# speE, Polyamine aminopropyltransferase, Yersinia pestis

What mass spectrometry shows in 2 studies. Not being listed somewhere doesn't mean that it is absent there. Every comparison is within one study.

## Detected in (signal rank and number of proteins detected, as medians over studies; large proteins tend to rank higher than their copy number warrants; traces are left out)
- cultured cells  no. 380 of 1600 (1 study)
- flea proventriculus (Yersinia pestis with Xenopsylla cheopis)  no. 740 of 1300 (1 study)

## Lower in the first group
- hdfR deletion vs wild type, grown at 37 °C — Yersinia pestis KIM10+ grown in LB broth at 37 °C to mid-exponential phase — 1.7× (n=5)